Title: PG 20:1_22:6

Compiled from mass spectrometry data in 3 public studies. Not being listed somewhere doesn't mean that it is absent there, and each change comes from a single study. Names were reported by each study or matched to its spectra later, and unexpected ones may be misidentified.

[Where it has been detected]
A549 cells (Homo sapiens) — 1 study
A549 cells (Homo sapiens with Rickettsia parkeri) — 1 study
RCC4 cells (Homo sapiens) — 1 study
liver (Mus musculus) — 1 study
liver tumor (Mus musculus) — 1 study